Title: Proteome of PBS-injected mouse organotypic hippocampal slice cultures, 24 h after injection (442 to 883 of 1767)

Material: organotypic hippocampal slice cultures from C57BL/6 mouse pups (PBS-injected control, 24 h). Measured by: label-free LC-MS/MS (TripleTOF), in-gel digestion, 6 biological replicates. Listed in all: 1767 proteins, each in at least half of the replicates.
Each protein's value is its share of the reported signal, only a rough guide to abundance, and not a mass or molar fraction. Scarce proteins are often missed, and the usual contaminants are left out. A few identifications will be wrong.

Proteasome subunit alpha type-7 (Psma7): 0.032%; Obg-like ATPase 1 (Ola1): 0.032%; Aldo-keto reductase family 1 member A1 (Akr1a1): 0.032%; Transgelin-3 (Tagln3): 0.032%; Catalase (Cat): 0.032%; Thimet oligopeptidase (Thop1): 0.032%; Carboxylic ester hydrolase (Ces1a): 0.032%; Adenylate kinase isoenzyme 1 (Ak1): 0.031%; Protein phosphatase 1 regulatory subunit 7 (Ppp1r7): 0.031%; Small ribosomal subunit protein eS1 (Rps3a): 0.031%; Very long-chain specific acyl-CoA dehydrogenase, mitochondrial (Acadvl): 0.031%.
Large ribosomal subunit protein eL18 (Rpl18): 0.031%; Proteasome subunit beta type-3 (Psmb3): 0.031%; Myosin light polypeptide 6 (Myl6): 0.031%; Cytochrome c oxidase subunit 5A, mitochondrial (Cox5a): 0.031%; ATP-dependent 6-phosphofructokinase, liver type (Pfkl): 0.031%; Cytoplasmic FMR1-interacting protein 1 (Cyfip1): 0.031%; Lon protease homolog, mitochondrial (Lonp1): 0.031%; Catenin alpha-1 (Ctnna1): 0.03%; Large ribosomal subunit protein uL15 (Rpl27a): 0.03%; Lactoylglutathione lyase (Glo1): 0.03%; Reticulon-3 (Rtn3): 0.03%.
Stress-induced-phosphoprotein 1 (Stip1): 0.03%; DNA damage-binding protein 1 (Ddb1): 0.03%; Regulator of nonsense transcripts 1 (Upf1): 0.03%; Large ribosomal subunit protein uL11 (Rpl12): 0.03%; Calponin-3 (Cnn3): 0.03%; Glycine--tRNA ligase (Gars1): 0.029%; Neutral amino acid transporter A (Slc1a4): 0.029%; Aspartate--tRNA ligase, cytoplasmic (Dars1): 0.029%; Small ribosomal subunit protein eS12 (Rps12): 0.029%; Inter-alpha-trypsin inhibitor heavy chain H1 (Itih1): 0.029%; Long-chain specific acyl-CoA dehydrogenase, mitochondrial (Acadl): 0.029%.
6-phosphogluconate dehydrogenase, decarboxylating (Pgd): 0.029%; NADH dehydrogenase [ubiquinone] iron-sulfur protein 2, mitochondrial (Ndufs2): 0.029%; Nascent polypeptide-associated complex subunit alpha (Naca): 0.029%; Hydroxyacyl-coenzyme A dehydrogenase, mitochondrial (Hadh): 0.029%; Glutamate receptor 1 (Gria1): 0.028%; Neuronal membrane glycoprotein M6-a (Gpm6a): 0.028%; Transcriptional activator protein Pur-alpha (Pura): 0.028%; Serine/threonine-protein phosphatase 2A catalytic subunit alpha isoform (Ppp2ca/Ppp2cb): 0.028%; Coatomer subunit gamma-1 (Copg1): 0.028%; Septin-2 (Septin2): 0.028%; Antithrombin-III (Serpinc1): 0.028%.
NADH dehydrogenase [ubiquinone] 1 alpha subcomplex subunit 10, mitochondrial (Ndufa10): 0.028%; Cytosolic non-specific dipeptidase (Cndp2): 0.028%; NADPH--cytochrome P450 reductase (Por): 0.028%; FERM, ARHGEF and pleckstrin domain-containing protein 1 (Farp1): 0.028%; Serine/threonine-protein phosphatase 2B catalytic subunit beta isoform (Ppp3cb): 0.027%; Ubiquitin carboxyl-terminal hydrolase 9X (Usp9x): 0.027%; Large ribosomal subunit protein uL6 (Rpl9): 0.027%; Stalled ribosome sensor GCN1 (Gcn1): 0.027%; CYFIP-related Rac1 interactor B (Cyrib): 0.027%; Protein S100-A1 (S100a1): 0.027%; 5-oxoprolinase (Oplah): 0.027%.
F-box only protein 2 (Fbxo2): 0.027%; Isoleucine--tRNA ligase, cytoplasmic (Iars1): 0.027%; V-type proton ATPase 16 kDa proteolipid subunit c (Atp6v0c): 0.027%; Large ribosomal subunit protein uL3 (Rpl3): 0.027%; Proteasome subunit beta type-5 (Psmb5): 0.027%; Neurolysin, mitochondrial (Nln): 0.027%; Ras GTPase-activating-like protein IQGAP1 (Iqgap1): 0.027%; Succinate dehydrogenase [ubiquinone] iron-sulfur subunit, mitochondrial (Sdhb): 0.027%; Succinate--CoA ligase [ADP-forming] subunit beta, mitochondrial (Sucla2): 0.027%; Small ribosomal subunit protein eS17 (Rps17): 0.027%; Profilin-2 (Pfn2): 0.027%.
Large ribosomal subunit protein eL24 (Rpl24): 0.027%; Transferrin receptor protein 1 (Tfrc): 0.027%; Transaldolase (Taldo1): 0.027%; Large ribosomal subunit protein eL22 (Rpl22): 0.027%; Sideroflexin-5 (Sfxn5): 0.026%; DmX-like protein 2 (Dmxl2): 0.026%; Isoform of F7BJK1, Protein Pcdh1 (Pcdh1): 0.026%; Pyruvate dehydrogenase E1 component subunit alpha, somatic form, mitochondrial (Pdha1): 0.026%; Copine-6 (Cpne6): 0.026%; Septin-5 (Septin5): 0.026%; Neural cell adhesion molecule L1 (L1cam): 0.026%.
Large ribosomal subunit protein uL16 (Rpl10/Rpl10l): 0.026%; Carbonyl reductase [NADPH] 1 (Cbr1): 0.026%; Vesicle-associated membrane protein 2 (Vamp2): 0.026%; Small ribosomal subunit protein uS10 (Rps20): 0.026%; ER membrane protein complex subunit 1 (Emc1): 0.026%; Coatomer subunit beta (Copb1): 0.026%; Farnesyl pyrophosphate synthase (Fdps): 0.025%; Ras-related protein Rab-14 (Rab14): 0.025%; Large ribosomal subunit protein uL5 (Rpl11): 0.025%; Methionine--tRNA ligase, cytoplasmic (Mars1): 0.025%; Poly(rC)-binding protein 2 (Pcbp2): 0.025%.
cAMP-dependent protein kinase catalytic subunit alpha (Prkaca): 0.025%; Cytosol aminopeptidase (Lap3): 0.025%; Basigin (Bsg): 0.025%; Destrin (Dstn): 0.025%; BTB/POZ domain-containing protein KCTD12 (Kctd12): 0.025%; Synaptosomal-associated protein 25 (Snap25): 0.025%; Coactosin-like protein (Cotl1): 0.025%; Phosphoglucomutase-1 (Pgm1): 0.025%; Carbonic anhydrase 2 (Ca2): 0.025%; Band 4.1-like protein 1 (Epb41l1): 0.025%; Glutaminase kidney isoform, mitochondrial (Gls): 0.025%.
NADH dehydrogenase [ubiquinone] flavoprotein 1, mitochondrial (Ndufv1): 0.025%; ADP-ribosylation factor-like protein 8A (Arl8a): 0.025%; AP-1 complex subunit gamma-1 (Ap1g1): 0.024%; Voltage-dependent calcium channel subunit alpha-2/delta-1 (Cacna2d1): 0.024%; Thiosulfate sulfurtransferase (Tst): 0.024%; Septin-9 (Septin9): 0.024%; Catenin alpha-2 (Ctnna2): 0.024%; Endophilin-A1 (Sh3gl2): 0.024%; Mitochondrial import receptor subunit TOM70 (Tomm70): 0.024%; UMP-CMP kinase (Cmpk1): 0.024%; Calcineurin subunit B type 1 (Ppp3r1): 0.024%.
S-adenosylhomocysteine hydrolase-like protein 1 (Ahcyl1): 0.024%; Complement C4-B (C4b): 0.024%; Microtubule-associated protein tau (Mapt): 0.024%; Vascular cell adhesion protein 1 (Vcam1): 0.023%; Macrophage migration inhibitory factor (Mif): 0.023%; Visinin-like protein 1 (Vsnl1): 0.023%; Hemoglobin subunit beta-1 (Hbb-b1): 0.023%; von Willebrand factor A domain-containing protein 5A (Vwa5a): 0.023%; Platelet-activating factor acetylhydrolase IB subunit alpha2 (Pafah1b2): 0.023%; Far upstream element-binding protein 2 (Khsrp): 0.023%; Dolichyl-diphosphooligosaccharide--protein glycosyltransferase subunit 2 (Rpn2): 0.023%.
Pyridoxal kinase (Pdxk): 0.023%; Aldehyde dehydrogenase 1A1 (Aldh1a1): 0.023%; Elongation factor 1-beta (Eef1b): 0.023%; Neuronal-specific septin-3 (Septin3): 0.023%; Glyoxalase domain-containing protein 4 (Glod4): 0.023%; Thioredoxin-dependent peroxide reductase, mitochondrial (Prdx3): 0.023%; Neuroplastin (Nptn): 0.022%; 3-ketoacyl-CoA thiolase A, peroxisomal (Acaa1a/Acaa1b): 0.022%; 26S proteasome regulatory subunit 8 (Psmc5): 0.022%; Serine/threonine-protein phosphatase 2A 55 kDa regulatory subunit B alpha isoform (Ppp2r2a): 0.022%; Proliferation-associated protein 2G4 (Pa2g4): 0.022%.
Neogenin (Neo1): 0.022%; Coronin-1A (Coro1a): 0.022%; Transcriptional regulator protein Pur-beta (Purb): 0.022%; Vigilin (Hdlbp): 0.022%; 26S proteasome regulatory subunit 7 (Psmc2): 0.022%; Glucose 1,6-bisphosphate synthase (Pgm2l1): 0.022%; Adenosine kinase (Adk): 0.022%; Guanine nucleotide-binding protein subunit alpha-13 (Gna13): 0.022%; Large ribosomal subunit protein eL14 (Rpl14): 0.022%; Microtubule-associated protein 6 (Map6): 0.022%; Dynactin subunit 2 (Dctn2): 0.022%.
Secernin-1 (Scrn1): 0.022%; Actin-related protein 2/3 complex subunit 3 (Arpc3): 0.022%; Thioredoxin reductase 1, cytoplasmic (Txnrd1): 0.022%; 5'-3' exonuclease PLD3 (Pld3): 0.022%; AP-3 complex subunit delta-1 (Ap3d1): 0.022%; Proteasome subunit beta type-2 (Psmb2): 0.022%; Alpha-synuclein (Snca): 0.022%; Eukaryotic initiation factor 4A-II (Eif4a2): 0.022%; Very-long-chain enoyl-CoA reductase (Tecr): 0.021%; CB1 cannabinoid receptor-interacting protein 1 (Cnrip1): 0.021%; Peroxiredoxin-like 2A (Prxl2a): 0.021%.
Kinectin (Ktn1): 0.021%; Sideroflexin-1 (Sfxn1): 0.021%; Leukocyte surface antigen CD47 (Cd47): 0.021%; Galectin-1 (Lgals1): 0.021%; Ras-related protein Rap-1b (Rap1b): 0.021%; Splicing factor 3B subunit 1 (Sf3b1): 0.021%; Neuronal membrane glycoprotein M6-b (Gpm6b): 0.021%; Myc box-dependent-interacting protein 1 (Bin1): 0.021%; Prolyl endopeptidase (Prep): 0.021%; Band 4.1-like protein 3 (Epb41l3): 0.021%; Lysosomal alpha-glucosidase (Gaa): 0.021%.
Mitochondrial glutamate carrier 2 (Slc25a18): 0.021%; Guanine deaminase (Gda): 0.021%; Guanine nucleotide-binding protein G(i) subunit alpha-2 (Gnai2): 0.021%; Small ribosomal subunit protein uS12 (Rps23): 0.021%; Leucine--tRNA ligase, cytoplasmic (Lars1): 0.021%; Phenylalanine--tRNA ligase alpha subunit (Farsa): 0.021%; Glutathione S-transferase 3, mitochondrial (Mgst3): 0.02%; Calpain small subunit 1 (Capns1): 0.02%; CD44 antigen (Cd44): 0.02%; S-formylglutathione hydrolase (Esd): 0.02%; Large ribosomal subunit protein uL14 (Rpl23): 0.02%.
Calcium/calmodulin-dependent protein kinase type II subunit gamma (Camk2g): 0.02%; Vesicle-associated membrane protein-associated protein A (Vapa): 0.02%; NADH dehydrogenase [ubiquinone] 1 alpha subcomplex subunit 8 (Ndufa8): 0.02%; Cadherin-2 (Cdh2): 0.02%; 26S proteasome regulatory subunit 6A (Psmc3): 0.02%; Cytoskeleton-associated protein 4 (Ckap4): 0.02%; Twinfilin-1 (Twf1): 0.02%; Adenosylhomocysteinase (Ahcy): 0.02%; Brevican core protein (Bcan): 0.02%; Hsc70-interacting protein (St13): 0.02%; High mobility group protein B1 (Hmgb1): 0.02%.
Proteasome subunit alpha type-1 (Psma1): 0.02%; Integrin beta-1 (Itgb1): 0.02%; Large ribosomal subunit protein eL15 (Rpl15): 0.019%; Angiomotin-like protein 1 (Amotl1): 0.019%; Septin-11 (Septin11): 0.019%; Ras GTPase-activating-like protein IQGAP2 (Iqgap2): 0.019%; Leucine-rich repeat-containing protein 59 (Lrrc59): 0.019%; Actin-related protein 2/3 complex subunit 5 (Arpc5): 0.019%; Glycerol-3-phosphate dehydrogenase 1-like protein (Gpd1l): 0.019%; Poly(rC)-binding protein 1 (Pcbp1): 0.019%; U5 small nuclear ribonucleoprotein 200 kDa helicase (Snrnp200): 0.019%.
Isoleucine--tRNA ligase, mitochondrial (Iars2): 0.019%; Electron transfer flavoprotein subunit beta (Etfb): 0.019%; Acetyl-CoA carboxylase 1 (Acaca): 0.019%; Pre-mRNA-processing-splicing factor 8 (Prpf8): 0.019%; NADH dehydrogenase [ubiquinone] 1 beta subcomplex subunit 10 (Ndufb10): 0.019%; Microtubule-associated protein RP/EB family member 1 (Mapre1): 0.019%; Microtubule-associated protein 1 light chain 3 alpha (Map1lc3a): 0.019%; Transcription intermediary factor 1-beta (Trim28): 0.019%; Neurabin-2 (Ppp1r9b): 0.019%; Peptidyl-prolyl cis-trans isomerase D (Ppid): 0.019%; Eukaryotic translation initiation factor 5A-1 (Eif5a): 0.019%.
Thioredoxin (Txn): 0.019%; RNA-binding motif protein, X chromosome (Rbmx/Rbmxl1): 0.019%; Ubiquitin-conjugating enzyme E2 L3 (Ube2l3): 0.018%; Large ribosomal subunit protein P2 (Rplp2): 0.018%; Actin-binding protein WASF1 (Wasf1): 0.018%; Importin-7 (Ipo7): 0.018%; Synaptophysin (Syp): 0.018%; Isoform of E9Q7N9, Protein Dnah11 (Dnah11): 0.018%; Serine--tRNA ligase, cytoplasmic (Sars1): 0.018%; AP-2 complex subunit sigma (Ap2s1): 0.018%; UDP-N-acetylglucosamine--peptide N-acetylglucosaminyltransferase 110 kDa subunit (Ogt): 0.018%.
Eukaryotic translation initiation factor 4 gamma 1 (Eif4g1): 0.018%; Proteasome subunit alpha type-4 (Psma4): 0.018%; Small ribosomal subunit protein eS6 (Rps6): 0.018%; Isoform of P62821, Protein Rab1a (Rab1a): 0.018%; Lysophosphatidylserine lipase ABHD12 (Abhd12): 0.018%; SH3-containing GRB2-like protein 3-interacting protein 1 (Sgip1): 0.018%; NADH dehydrogenase [ubiquinone] iron-sulfur protein 3, mitochondrial (Ndufs3): 0.018%; Adapter Sh3bgrl (Sh3bgrl): 0.018%; Large ribosomal subunit protein eL31 (Rpl31): 0.018%; 5'-nucleotidase domain-containing protein 3 (Nt5dc3): 0.018%; BAR/IMD domain-containing adapter protein 2 (Baiap2): 0.018%.
3-ketoacyl-CoA thiolase, mitochondrial (Acaa2): 0.018%; Disks large homolog 4 (Dlg4): 0.018%; Large ribosomal subunit protein uL22 (Rpl17): 0.018%; Core histone macro-H2A.1 (Macroh2a1): 0.018%; Synaptic vesicle membrane protein VAT-1 homolog (Vat1): 0.018%; Lysosome-associated membrane glycoprotein 1 (Lamp1): 0.018%; Myristoylated alanine-rich C-kinase substrate (Marcks): 0.018%; Ubiquitin-conjugating enzyme E2 variant 1 (Ube2v1/Ube2v2): 0.018%; Proteasome subunit alpha type-3 (Psma3): 0.018%; Large ribosomal subunit protein uL23 (Rpl23a): 0.018%; Acyl-coenzyme A thioesterase 1 (Acot1): 0.018%.
Large ribosomal subunit protein uL13 (Rpl13a): 0.017%; Myosin-14 (Myh14): 0.017%; Dolichyl-diphosphooligosaccharide--protein glycosyltransferase 48 kDa subunit (Ddost): 0.017%; Inositol monophosphatase 1 (Impa1): 0.017%; Guanine nucleotide-binding protein G(s) subunit alpha isoforms short (Gnas): 0.017%; ELAV-like protein 1 (Elavl1): 0.017%; RNA-splicing ligase RtcB homolog (Rtcb): 0.017%; Erlin-2 (Erlin2): 0.017%; Neutral cholesterol ester hydrolase 1 (Nceh1): 0.017%; NADH dehydrogenase [ubiquinone] flavoprotein 2, mitochondrial (Ndufv2): 0.017%; Band 4.1-like protein 2 (Epb41l2): 0.017%.
Complement C3 (C3): 0.017%; Heterochromatin protein 1-binding protein 3 (Hp1bp3): 0.017%; 26S proteasome non-ATPase regulatory subunit 6 (Psmd6): 0.017%; Ribosome-binding protein 1 (Rrbp1): 0.017%; Heterogeneous nuclear ribonucleoprotein A/B (Hnrnpab): 0.017%; 26S proteasome regulatory subunit 10B (Psmc6): 0.017%; Serine/threonine-protein phosphatase 2A activator (Ptpa): 0.017%; BOS complex subunit NOMO1 (Nomo1): 0.017%; (E3-independent) E2 ubiquitin-conjugating enzyme UBE2O (Ube2o): 0.017%; Phenylalanine--tRNA ligase beta subunit (Farsb): 0.017%; AP2-associated protein kinase 1 (Aak1): 0.016%.
Spermidine synthase (Srm): 0.016%; Cytoplasmic dynein 1 light intermediate chain 1 (Dync1li1): 0.016%; Superoxide dismutase [Mn], mitochondrial (Sod2): 0.016%; Protein Ahnak (Ahnak): 0.016%; Serine-threonine kinase receptor-associated protein (Strap): 0.016%; Active breakpoint cluster region-related protein (Abr): 0.016%; Cysteine and glycine-rich protein 1 (Csrp1): 0.016%; Synaptic vesicle glycoprotein 2A (Sv2a): 0.016%; Heterogeneous nuclear ribonucleoprotein M (Hnrnpm): 0.016%; Phosphatidylinositol 3,4,5-trisphosphate-dependent Rac exchanger 1 protein (Prex1): 0.016%; Succinate--CoA ligase [ADP/GDP-forming] subunit alpha, mitochondrial (Suclg1): 0.016%.
CAP-Gly domain-containing linker protein 2 (Clip2): 0.016%; V-type proton ATPase subunit D (Atp6v1d): 0.016%; 26S proteasome non-ATPase regulatory subunit 13 (Psmd13): 0.016%; E3 ubiquitin-protein ligase UBR4 (Ubr4): 0.016%; Ferritin heavy chain (Fth1): 0.016%; Medium-chain specific acyl-CoA dehydrogenase, mitochondrial (Acadm): 0.016%; E3 ubiquitin-protein ligase NEDD4 (Nedd4): 0.016%; Eukaryotic translation initiation factor 3 subunit L (Eif3l): 0.016%; Eukaryotic translation initiation factor 4H (Eif4h): 0.015%; Ubiquitin carboxyl-terminal hydrolase isozyme L3 (Uchl3/Uchl4): 0.015%; Calbindin (Calb1): 0.015%.
Cytochrome b5 (Cyb5a): 0.015%; AMP deaminase 3 (Ampd3): 0.015%; Protein kinase C and casein kinase substrate in neurons protein 1 (Pacsin1): 0.015%; Cullin-3 (Cul3): 0.015%; NAD-dependent protein deacetylase sirtuin-2 (Sirt2): 0.015%; Nucleosome assembly protein 1-like 4 (Nap1l4): 0.015%; CYFIP-related Rac1 interactor A (Cyria): 0.015%; Protein kinase C beta type (Prkcb): 0.015%; Sterol carrier protein 2 (Scp2): 0.015%; Flotillin-2 (Flot2): 0.015%; Neurexin-1 (Nrxn1): 0.015%.
IQ motif and SEC7 domain-containing protein 1 (Iqsec1): 0.015%; 26S proteasome non-ATPase regulatory subunit 4 (Psmd4): 0.015%; Small nuclear ribonucleoprotein Sm D3 (Snrpd3): 0.015%; Heterogeneous nuclear ribonucleoprotein U-like protein 2 (Hnrnpul2): 0.015%; Isopentenyl-diphosphate Delta-isomerase 1 (Idi1): 0.015%; NADH dehydrogenase [ubiquinone] 1 alpha subcomplex subunit 13 (Ndufa13): 0.015%; Receptor-type tyrosine-protein phosphatase zeta (Ptprz1): 0.015%; Phosphatidylinositol transfer protein alpha isoform (Pitpna): 0.015%; Traf2 and NCK-interacting protein kinase (Tnik): 0.015%; UDP-glucose:glycoprotein glucosyltransferase 1 (Uggt1): 0.015%; Programmed cell death 6-interacting protein (Pdcd6ip): 0.015%.
Translin (Tsn): 0.015%; DNA topoisomerase 2-beta (Top2b): 0.015%; Casein kinase II subunit alpha (Csnk2a1): 0.015%; Large ribosomal subunit protein eL21 (Rpl21): 0.015%; Xaa-Pro aminopeptidase 1 (Xpnpep1): 0.015%; Activator of 90 kDa heat shock protein ATPase homolog 1 (Ahsa1): 0.015%; Medium-chain acyl-CoA ligase ACSF2, mitochondrial (Acsf2): 0.015%; Amine oxidase [flavin-containing] A (Maoa): 0.015%; Nucleophosmin (Npm1): 0.015%; Coatomer subunit beta' (Copb2): 0.015%; Dihydropteridine reductase (Qdpr): 0.015%.
Acid ceramidase (Asah1): 0.014%; Intercellular adhesion molecule 5 (Icam5): 0.014%; Eukaryotic translation initiation factor 3 subunit B (Eif3b): 0.014%; Transmembrane emp24 domain-containing protein 10 (Tmed10): 0.014%; Sorting and assembly machinery component 50 homolog (Samm50): 0.014%; Serine/arginine-rich splicing factor 3 (Srsf3): 0.014%; Talin-2 (Tln2): 0.014%; Acetoacetyl-CoA synthetase (Aacs): 0.014%; Enoyl-CoA hydratase, mitochondrial (Echs1): 0.014%; Neural cell adhesion molecule 2 (Ncam2): 0.014%; Isovaleryl-CoA dehydrogenase, mitochondrial (Ivd): 0.014%.
S-phase kinase-associated protein 1 (Skp1): 0.014%; Chloride intracellular channel protein 1 (Clic1): 0.014%; Small ribosomal subunit protein uS11 (Rps14): 0.014%; Protein transport protein Sec31A (Sec31a): 0.014%; Very-long-chain (3R)-3-hydroxyacyl-CoA dehydratase 3 (Hacd3): 0.014%; ADP-ribosylation factor-like protein 3 (Arl3): 0.014%; Alcohol dehydrogenase class-3 (Adh5/Adh7): 0.014%; Paraspeckle component 1 (Pspc1): 0.014%; Complement component 1 Q subcomponent-binding protein, mitochondrial (C1qbp): 0.014%; Large proline-rich protein BAG6 (Bag6): 0.014%; ELKS/Rab6-interacting/CAST family member 1 (Erc1): 0.014%.
Proteasome subunit beta type-6 (Psmb6): 0.014%; Aldo-keto reductase family 1 member B1 (Akr1b1): 0.013%; Tricarboxylate transport protein, mitochondrial (Slc25a1): 0.013%; Protein stum homolog (Stum): 0.013%; CLIP-associating protein 2 (Clasp2): 0.013%; Rho-associated protein kinase 2 (Rock2): 0.013%; Isoform of G5E8K5, Ankyrin-3 (Ank3): 0.013%; Interleukin enhancer-binding factor 2 (Ilf2): 0.013%; Gamma-soluble NSF attachment protein (Napg): 0.013%; Phosphatidate cytidylyltransferase 2 (Cds2): 0.013%; Leucyl-cystinyl aminopeptidase (Lnpep): 0.013%.
Glucosidase 2 subunit beta (Prkcsh): 0.013%; Mitochondrial pyruvate carrier 2 (Mpc2): 0.013%; Thioredoxin-like protein 1 (Txnl1): 0.013%; Glutamine--tRNA ligase (Qars1): 0.013%; Large ribosomal subunit protein uL18 (Rpl5): 0.013%; 3-hydroxyisobutyrate dehydrogenase, mitochondrial (Hibadh): 0.013%; Actin-related protein 2/3 complex subunit 1A (Arpc1a): 0.013%; Atlastin-1 (Atl1): 0.013%; Early endosome antigen 1 (Eea1): 0.013%; Ras-related protein Ral-A (Rala): 0.013%; Nucleosome assembly protein 1-like 1 (Nap1l1): 0.013%.
Adenine phosphoribosyltransferase (Aprt): 0.012%; Leukotriene A-4 hydrolase (Lta4h): 0.012%; Serine/threonine-protein kinase DCLK2 (Dclk2): 0.012%; Eukaryotic peptide chain release factor subunit 1 (Etf1): 0.012%; Myotrophin (Mtpn): 0.012%; Apolipoprotein E (Apoe): 0.012%; Large ribosomal subunit protein eL33 (Rpl35a): 0.012%; Brain acid soluble protein 1 (Basp1): 0.012%; Flotillin-1 (Flot1): 0.012%; Protein tweety homolog 1 (Ttyh1): 0.012%; CDGSH iron-sulfur domain-containing protein 1 (Cisd1): 0.012%.
Transforming protein RhoA (Rhoa/Rhoc): 0.012%; EH domain-containing protein 1 (Ehd1): 0.012%; Calpain-2 catalytic subunit (Capn2): 0.012%; Cytochrome b-c1 complex subunit 9 (Uqcr10): 0.012%; Neurobeachin (Nbea): 0.012%; Tubulin polymerization-promoting protein (Tppp): 0.012%; Nardilysin (Nrdc): 0.012%; Protein NDRG3 (Ndrg3): 0.012%; cAMP-dependent protein kinase type II-beta regulatory subunit (Prkar2b): 0.012%; RNA-binding protein FUS (Fus): 0.012%; Very-long-chain 3-oxoacyl-CoA reductase (Hsd17b12): 0.012%.
Coronin-1C (Coro1c): 0.012%; 2,4-dienoyl-CoA reductase [(3E)-enoyl-CoA-producing], mitochondrial (Decr1): 0.012%; Cytochrome b-c1 complex subunit 7 (Uqcrb): 0.012%; Proteasome subunit beta type-4 (Psmb4): 0.012%; NADH-ubiquinone oxidoreductase chain 4 (Mtnd4): 0.012%; Cytochrome b-c1 complex subunit 8 (Uqcrq): 0.012%; UDP-glucose 6-dehydrogenase (Ugdh): 0.012%; Reticulocalbin-2 (Rcn2): 0.012%; Prothrombin (F2): 0.012%; Phytanoyl-CoA hydroxylase-interacting protein-like (Phyhipl): 0.012%; Nestin (Nes): 0.012%.
Tight junction protein 1 (Tjp1): 0.011%; Protein O-GlcNAcase (Oga): 0.011%; Caprin-1 (Caprin1): 0.011%; Tyrosine--tRNA ligase, cytoplasmic (Yars1): 0.011%; Acylglycerol kinase, mitochondrial (Agk): 0.011%; RNA-binding protein 3 (Rbm3): 0.011%; NADH dehydrogenase [ubiquinone] iron-sulfur protein 7, mitochondrial (Ndufs7): 0.011%; Endoplasmic reticulum resident protein 29 (Erp29): 0.011%; Lupus La protein homolog (Ssb): 0.011%; Eukaryotic translation initiation factor 3 subunit C (Eif3c): 0.011%; Large ribosomal subunit protein uL24 (Rpl26): 0.011%.
Arylsulfatase B (Arsb): 0.011%; Alpha-centractin (Actr1a): 0.011%; Rap guanine nucleotide exchange factor 2 (Rapgef2): 0.011%; Peptidyl-prolyl cis-trans isomerase FKBP3 (Fkbp3): 0.011%; Isocitrate dehydrogenase [NAD] subunit gamma 1, mitochondrial (Idh3g): 0.011%; 26S proteasome non-ATPase regulatory subunit 8 (Psmd8): 0.011%; 26S proteasome regulatory subunit 4 (Psmc1): 0.011%; Dystonin (Dst): 0.011%; Small ribosomal subunit protein eS26 (Rps26): 0.011%; Alpha-soluble NSF attachment protein (Napa): 0.011%; Tripeptidyl-peptidase 1 (Tpp1): 0.011%.
PRA1 family protein 3 (Arl6ip5): 0.011%; CD166 antigen (Alcam): 0.011%; ATP-dependent RNA helicase DDX3X (Ddx3x/D1Pas1): 0.011%; Cofilin-2 (Cfl2): 0.011%; Monocarboxylate transporter 1 (Slc16a1): 0.011%; Arf-GAP with GTPase, ANK repeat and PH domain-containing protein 2 (Agap2): 0.011%; Purine nucleoside phosphorylase (Pnp): 0.011%; Fatty acid CoA ligase Acsl3 (Acsl3): 0.011%; Dynein light chain 2, cytoplasmic (Dynll2): 0.011%; Serine/threonine-protein phosphatase PP1-alpha catalytic subunit (Ppp1ca): 0.011%; GTPase NRas (Nras/Kras): 0.011%.
Guanine nucleotide-binding protein subunit alpha-11 (Gna11): 0.011%; Alpha-1,3/1,6-mannosyltransferase ALG2 (Alg2): 0.011%; Mammalian ependymin-related protein 1 (Epdr1): 0.011%; NAD(P)H-hydrate epimerase (Naxe): 0.011%; WD repeat-containing protein 47 (Wdr47): 0.011%; GTP:AMP phosphotransferase AK3, mitochondrial (Ak3): 0.011%; Glia maturation factor beta (Gmfb): 0.011%; Arginine--tRNA ligase, cytoplasmic (Rars1): 0.011%; Disks large homolog 3 (Dlg3): 0.011%; Sodium- and chloride-dependent GABA transporter 1 (Slc6a1): 0.011%; Small ribosomal subunit protein eS24 (Rps24): 0.011%.
Phosphoserine phosphatase (Psph): 0.011%; Peptidyl-prolyl cis-trans isomerase FKBP1A (Fkbp1a): 0.011%.